## Proteome of the Saccharomyces cerevisiae bioethanol strain Ethanol Red grown anaerobically in chemostats at 30 °C (rows 1–448 of 896)

Ethanol Red, a commercial yeast used for fuel ethanol production and regarded as thermotolerant, was grown in anaerobic chemostats at a fixed specific growth rate of 0.03 per hour and 30 °C. Whole-cell proteins were measured by SWATH mass spectrometry.

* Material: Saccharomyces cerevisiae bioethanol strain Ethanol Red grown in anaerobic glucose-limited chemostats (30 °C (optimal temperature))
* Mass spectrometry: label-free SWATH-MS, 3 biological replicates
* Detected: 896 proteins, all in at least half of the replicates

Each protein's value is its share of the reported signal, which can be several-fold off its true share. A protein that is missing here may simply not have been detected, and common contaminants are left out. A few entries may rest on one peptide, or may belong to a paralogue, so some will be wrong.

gene_name,amount (%)
ALD4,3.9
TPI1,3.7
ATP2,3.6
ADH1,3.2
AHP1,2.8
PGK1,2.4
ILV5,2.3
HXK1,2.2
ATP1,2.1
MET6,1.8
TDH1,1.8
FBA1,1.7
POR1,1.7
PDC1,1.5
SUC4,1.5
GPM1,1.4
HSP60,1.3
MET17,1.3
WTM1,1.3
YNR034W-A,1.2
ENO2,1.2
ENO1,1.1
CDC19,1
RNR2,0.98
COF1,0.89
ASC1,0.84
YNR071C,0.83
RNR4,0.8
TEF1,0.75
GLK1,0.73
FPR1,0.64
PGI1,0.63
TDH3,0.61
CIT1,0.56
YPL225W,0.55
ACO1,0.55
RPS7A,0.53
PRX1,0.51
EFT1,0.51
RPS3,0.49
SCW4,0.45
PFY1,0.45
HPT1,0.45
RPS5,0.44
YLR179C,0.44
SHM2,0.43
IPP1,0.41
BMH1,0.4
SSC1,0.4
RPS31,0.4
ARG1,0.39
OYE2,0.39
RPL14B,0.38
HSP104,0.33
QCR2,0.32
THR4,0.31
ADE1,0.31
GDH1,0.31
CPR1,0.31
HOM6,0.31
PEP4,0.3
ERG6,0.29
PGM2,0.29
PST2,0.29
MDH1,0.28
FRD1,0.28
TKL1,0.27
MIR1,0.27
TSA1,0.26
GCV3,0.25
ALD5,0.25
RPS12,0.25
LAP2,0.25
SSA1,0.24
SAH1,0.23
ADE17,0.23
TIF1,0.22
RPL12B,0.22
GND1,0.22
RPS22B,0.22
SDH1,0.22
RPS6B,0.22
DOG2,0.21
RPP0,0.21
RPS8B,0.21
ALD6,0.2
ATP7,0.2
HXK2,0.2
"ARG5,6",0.2
LPD1,0.2
ADH3,0.2
RPL5,0.2
NPC2,0.19
GRS1,0.19
ADE3,0.19
IDH2,0.19
ILV3,0.19
BMH2,0.19
PSA1,0.18
ARG4,0.18
RPL17A,0.18
BGL2,0.18
ADH5,0.18
PYC1,0.17
COR1,0.17
PET9,0.17
ADO1,0.17
GPH1,0.16
ACC1,0.16
FAS1,0.16
YNK1,0.16
RPL3,0.16
TAL1,0.15
RPL10,0.15
RPL2B,0.15
LYS12,0.15
DPS1,0.15
PAB1,0.15
RPS4B,0.14
EXG1,0.14
ERG10,0.14
PIL1,0.14
PDB1,0.14
YCP4,0.14
VMA2,0.14
OLA1,0.14
ADE12,0.13
ILV6,0.13
ARA1,0.13
ACT1,0.13
ZWF1,0.13
ADH6,0.13
GDB1,0.13
RPS17B,0.13
PFK1,0.13
RPL13B,0.13
RPS7B,0.13
FPR2,0.13
LYS9,0.13
HRI1,0.13
HSP31,0.12
ARO8,0.12
YNL134C,0.12
YEF3,0.12
PNC1,0.12
SSZ1,0.12
GUK1,0.12
HOM2,0.12
LEU2,0.12
LSC1,0.12
RPL27A,0.12
IMD3,0.12
CYS3,0.11
ADE13,0.11
CPR3,0.11
HIS4,0.11
URA2,0.11
TRR1,0.11
RPL16B,0.11
CDC48,0.11
RPL7A,0.11
LEU4,0.11
ACH1,0.11
VMA1,0.11
YDL124W,0.11
HSC82,0.11
ARF1,0.11
DLD3,0.1
GLO1,0.1
GUS1,0.1
TPS1,0.1
RPS16B,0.1
KGD1,0.1
RPL25,0.098
TMA19,0.097
FAS2,0.096
HSP78,0.095
IDP1,0.094
ALA1,0.093
GDH3,0.093
SSB2,0.092
THS1,0.091
TDH2,0.091
ARO4,0.089
ECM14,0.089
LAT1,0.088
RIB3,0.088
IMA1,0.088
EMI2,0.087
APE1,0.087
SAM2,0.086
RPS18B,0.086
ARG3,0.086
SOD2,0.085
ADE57,0.085
RPL21A,0.085
RPL9A,0.085
CAR2,0.085
RPS21B,0.084
SES1,0.084
ATP3,0.084
CPA2,0.084
RPS20,0.083
YKT6,0.083
ADK1,0.083
SFA1,0.082
DUG1,0.082
COX6,0.082
IDH1,0.082
NPT1,0.081
HNT1,0.08
SEC53,0.079
RIB4,0.077
RPL31B,0.077
PAA1,0.076
LSP1,0.076
SEC14,0.075
RPL30,0.075
UGP1,0.075
MET3,0.075
ATP5,0.074
CPR6,0.074
VAS1,0.073
ADE6,0.073
SAR1,0.073
TEF4,0.073
HEM13,0.073
LIA1,0.072
RPS24B,0.072
YPT7,0.071
DCS1,0.071
ERG1,0.071
ARG8,0.069
TRX2,0.068
ANB1,0.068
ILV2,0.067
YPT1,0.067
YDR341C,0.065
ATP4,0.064
PYP1,0.064
PRB1,0.064
PDA1,0.064
EFB1,0.063
URA5,0.063
GUT2,0.062
ADE4,0.062
BAT1,0.062
GLC7,0.062
RPL18B,0.061
RPS13,0.061
GFA1,0.061
KAR2,0.061
SER1,0.061
SSE1,0.061
ARF2,0.06
GPP1,0.059
ACO2,0.059
UTR4,0.059
FAA4,0.059
RPS21A,0.058
RPS19B,0.058
DLD1,0.058
FRS1,0.057
DAK1,0.056
PFK2,0.056
SPE3,0.055
LYS4,0.055
TUF1,0.055
EGD2,0.054
GUA1,0.054
ALD3,0.054
CDC60,0.054
NAS6,0.053
RPS2,0.053
TRP5,0.053
NOP56,0.052
ILV1,0.052
RPS14B,0.052
RPL20B,0.051
ILS1,0.051
SSA2,0.051
SOD1,0.05
HSP82,0.05
ERG11,0.05
RPS11B,0.05
OM45,0.049
DPM1,0.049
HSP10,0.049
DCS2,0.048
PDI1,0.048
BDH1,0.048
RPL11B,0.048
PMA1,0.047
BNA5,0.047
HMF1,0.046
SOL3,0.046
VMA5,0.046
APT1,0.046
VPS21,0.046
RPL22A,0.045
URA3,0.045
YHB1,0.045
BNA1,0.045
FSH1,0.045
URA6,0.045
MET5,0.044
POL30,0.044
MET14,0.044
NCP1,0.044
RDI1,0.044
TUB2,0.044
VMA4,0.044
NTF2,0.043
SCP160,0.043
ERG25,0.042
GRX1,0.042
SRV2,0.042
ZPR1,0.041
CAT2,0.04
PRE5,0.04
SAM1,0.04
AIP1,0.039
MCR1,0.039
MET10,0.039
RGI1,0.039
RPL28,0.038
LAP3,0.038
CCS1,0.038
PRE6,0.038
PUP3,0.037
AIM45,0.037
RPL35B,0.037
HEM2,0.036
RIP1,0.036
RVB1,0.035
NNR2,0.035
RPL16A,0.035
SEC13,0.034
KGD2,0.034
TKL2,0.034
ADE2,0.034
RAS2,0.034
DED1,0.033
YPR1,0.033
GND2,0.033
TIF3,0.033
PMI40,0.032
MET22,0.032
YPD1,0.032
ZUO1,0.032
ERG20,0.032
VPH1,0.032
IDI1,0.032
MDH3,0.032
TUB1,0.032
MTD1,0.032
MMF1,0.032
YDJ1,0.031
NOP58,0.031
HIS3,0.031
CYS4,0.031
YML079W,0.031
HOM3,0.031
KRS1,0.031
TOM70,0.031
YMR226C,0.031
UBA1,0.03
TIF6,0.03
AGX1,0.03
RTC3,0.03
SAC6,0.03
TIF5,0.03
RHO1,0.029
SEC4,0.029
GLR1,0.029
SNU13,0.029
ABP1,0.029
GSY2,0.029
GLN4,0.029
AIM29,0.028
SNZ1,0.028
GRE3,0.028
GVP36,0.028
GDI1,0.028
EIS1,0.028
ADE16,0.028
GLO2,0.028
ARG7,0.028
RPL1B,0.027
SEC27,0.027
YPT52,0.027
HIS1,0.027
SDH3,0.027
GNA1,0.027
ERG13,0.027
CIR1,0.027
ATX1,0.026
HYR1,0.026
ARO1,0.026
MRP8,0.026
HIS7,0.026
PHB2,0.026
HEM15,0.026
RPL19B,0.025
SSB1,0.025
MAE1,0.025
VMA13,0.024
CDC33,0.024
YDR391C,0.024
MPM1,0.024
FUR1,0.024
ECM33,0.024
MLC1,0.024
BCY1,0.023
AHA1,0.023
RPT5,0.023
MXR1,0.023
YJL068C,0.023
URA4,0.022
GLC3,0.022
GTT1,0.022
THR1,0.022
GAD1,0.022
SER3,0.022
GPP2,0.022
YMR099C,0.022
GGC1,0.022
SFM1,0.022
STI1,0.021
SUB2,0.021
GPD2,0.021
ARB1,0.021
YRB1,0.021
PRC1,0.021
GCD11,0.021
HHF1,0.021
GPM2,0.021
CPR5,0.02
NNR1,0.02
VMA3,0.02
RDL1,0.02
RPL38,0.02
VMA6,0.02
GAS5,0.02
YPT32,0.019
SGT2,0.019
HIS2,0.019
CHC1,0.019

Besides glycolytic and fermentative enzymes, the mitochondrial aldehyde dehydrogenase ALD4 and ATP synthase subunits ATP1 and ATP2 rank near the top even without oxygen. Invertase SUC4 is also prominent, which fits the sucrose-fermenting background of industrial strains.